Oryza sativa PYRB (Aspartate carbamoyltransferase, chloroplastic)

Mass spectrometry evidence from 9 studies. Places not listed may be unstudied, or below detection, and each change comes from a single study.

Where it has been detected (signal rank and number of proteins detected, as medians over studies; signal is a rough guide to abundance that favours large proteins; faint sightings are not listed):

leaf: no. 1100 of 6200 (5 studies, 630 to 2800)
cultured cells: no. 640 of 1900 (1 study)
anther: no. 1000 of 1700 (1 study)
shoot (Oryza sativa with Rhizoctonia solani): no. 1700 of 4300 (1 study)
seed: no. 2100 of 6000 (1 study)
shoot: no. 1900 of 4300 (1 study)
leaf (Oryza sativa with Magnaporthe oryzae): no. 1500 of 2300 (1 study)
seedling: no. 2100 of 4200 (1 study)